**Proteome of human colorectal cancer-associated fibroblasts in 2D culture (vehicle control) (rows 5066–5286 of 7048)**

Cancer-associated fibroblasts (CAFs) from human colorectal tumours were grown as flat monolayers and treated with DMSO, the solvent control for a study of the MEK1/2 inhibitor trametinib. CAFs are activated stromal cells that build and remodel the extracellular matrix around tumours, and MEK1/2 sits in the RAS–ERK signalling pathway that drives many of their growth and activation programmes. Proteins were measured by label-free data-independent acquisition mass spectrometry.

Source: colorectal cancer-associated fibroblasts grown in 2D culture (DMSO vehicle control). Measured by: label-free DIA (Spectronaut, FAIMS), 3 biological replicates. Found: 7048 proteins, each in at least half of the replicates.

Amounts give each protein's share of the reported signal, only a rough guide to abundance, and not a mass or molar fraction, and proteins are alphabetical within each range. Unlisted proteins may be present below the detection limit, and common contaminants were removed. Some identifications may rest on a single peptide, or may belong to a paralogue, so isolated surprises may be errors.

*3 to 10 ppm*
* ABTB3
* AKAP11
* AKAP12
* ALG1
* ALG6
* ALKBH5
* ANAPC2
* APH1A
* APOBEC3G
* ARHGEF10L
* ARMC6
* ATG2A
* AURKB
* B3GALNT2
* B4GALT7
* BAK1
* BAZ2A
* BCL2L2
* BNIP3L
* BOD1L1
* BRI3BP
* BRPF3
* C11orf96
* C1QTNF5
* C3orf38
* CA12
* CALCOCO1
* CAMSAP1
* CANT1
* CCDC91
* CCDC97
* CDCA8
* CDK2AP1
* CDK5RAP2
* CENPF
* CERS6
* CHD1
* CKS1B
* CLCN6
* CLK3
* CLN6
* COL4A1
* COMMD4
* COQ7
* COQ8A
* CRLF3
* CSNK1G2/CSNK1G3
* CTDSPL2
* CTSO
* CUTC
* DAB2IP
* DAXX
* DCAF5
* DCAF6
* DCP1B
* DDA1
* DDHD1
* DDI2
* DENND4A
* DGUOK
* DHRSX
* DMAP1
* DNAJC6
* DPY19L4
* DUS2
* EDNRB
* EHHADH
* EHMT1
* EPB41L5
* EPN3
* ERG28
* EVI5
* EXT2
* FAM118B
* FBH1
* FIS1
* FLCN
* FMN2
* FPGT
* FRMD6
* GCFC2
* GIGYF1
* GINS3
* GMEB2
* GPATCH8
* GRK6
* GTF2E1
* GTPBP6
* HACL1
* HDAC6
* HGSNAT
* HIF1AN
* IFT122
* IFT52
* ISG20
* ITPK1
* KCTD5
* KDM5C
* KGD4
* KIAA1191
* KIF3B
* KRI1
* KYAT1
* L2HGDH
* LAMA4
* LIX1L
* LOXL3
* LRRN4CL
* MAST4
* MB21D2
* MBTPS1
* MED12
* MED15
* MED17
* MED19
* MEF2D
* MFN1
* MINK1
* MKLN1
* MKRN2
* MOB3A
* MPDZ
* MPV17
* MT2A
* MTARC2
* MTFMT
* MTHFR
* MTHFS
* NCAPD3
* NCOR2
* NDUFAF5
* NEDD1
* NFXL1
* NFYC
* NID1
* NSD2
* NUDT11
* OCC1
* OTUD7B
* PAF1
* PALS1
* PBDC1
* PBX1
* PDSS2
* PFKFB2
* PFKFB3
* PID1
* PITX1
* PLEKHA2
* PLEKHM2
* POGLUT2
* POLA2
* PPP1R11
* PRKAG2
* PRKD3
* PROS1
* PRPF38B
* PTPN2
* PUDP
* RALGAPB
* RAPGEF2
* RBL2
* RBM33
* RBM45
* RBX1
* RETREG3
* RIF1
* RMDN2
* RNASEL
* RPLP1
* RRP7A
* SBF1
* SEC61G
* SETD1A
* SFXN4
* SHPK
* SHROOM3
* SHTN1
* SIN3B
* SLC12A7
* SLC23A2
* SLC25A17
* SLC27A6
* SLC4A4
* SLC7A6
* SMARCD1
* SMC5
* SNX19
* SNX21
* SREK1
* STARD7
* STXBP6
* SUOX
* TAF1
* TBC1D8
* TDP1
* TDRD3
* TECPR1
* TGFBI
* TGFBR2
* TGOLN2
* TLE3
* TMEM181
* TMEM94
* TRAF2
* TTI1
* TUT7
* TYW5
* UBE3B
* UBTD2
* UCKL1
* UPP1
* USP9Y
* UTP3
* WDR7
* WIZ
* WRAP53
* WWC3
* YTHDF1
* ZBTB4
* ZFAND6